# ECI1 Dodecenoyl-CoA isomerase in Candida albicans

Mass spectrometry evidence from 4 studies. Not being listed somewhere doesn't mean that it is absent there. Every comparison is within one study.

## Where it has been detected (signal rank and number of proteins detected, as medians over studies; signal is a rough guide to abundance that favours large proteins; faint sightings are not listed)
  cultured cells — rank 1800 of 3400 (2 studies, 1500 to 2100)
  bone marrow-derived macrophages (Mus musculus with Candida albicans) — rank 5100 of 9300 (1 study)

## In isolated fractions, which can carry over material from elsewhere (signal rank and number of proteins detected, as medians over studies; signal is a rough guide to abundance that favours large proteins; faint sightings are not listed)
  cultured cells, mitochondria — rank 600 of 2000 (1 study)

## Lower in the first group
  Lee medium vs YNB minimal medium — Candida albicans SC5314 cells — 2.3x (n=4)
  Spider medium vs YNB minimal medium — Candida albicans SC5314 cells — 2.7x (n=4)